**ROHU_031438 – Nidogen-1, Labeo rohita [A0A498LVN4]**

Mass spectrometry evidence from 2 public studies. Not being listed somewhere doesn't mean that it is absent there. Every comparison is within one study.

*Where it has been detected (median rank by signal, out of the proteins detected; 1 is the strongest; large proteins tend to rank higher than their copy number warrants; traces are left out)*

kidney (Labeo rohita with Edwardsiella tarda); #46 of 660 (1 study)
kidney; #130 of 820 (1 study)
intestine; #1100 of 2000 (1 study)